RHTO_05680 (Aldehyde dehydrogenase) in Rhodotorula toruloides

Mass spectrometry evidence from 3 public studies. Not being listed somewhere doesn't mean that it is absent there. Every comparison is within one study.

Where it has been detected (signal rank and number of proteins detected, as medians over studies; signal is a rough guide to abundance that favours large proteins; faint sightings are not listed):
  cultured cells; no. 630 of 2800 (3 studies, 560 to 1100)

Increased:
  Rhodotorula toruloides CBS 14 cells grown in batch bioreactor cultures under nitrogen limitation; xylose vs glucose as sole carbon source: 1.8x (n=3)
  Rhodotorula toruloides cells grown on xylose in batch bioreactors; 120 h stationary phase vs 48 h exponential phase: 1.7x (n=3)
  Rhodotorula toruloides cells grown on xylose in batch bioreactors; 168 h late stationary phase vs 48 h exponential phase: 1.9x (n=3)
  Rhodotorula toruloides CCT 7815 cells grown in batch bioreactors in chemically defined mineral medium; xylose vs glucose as carbon source, exponential phase: 3x (n=2)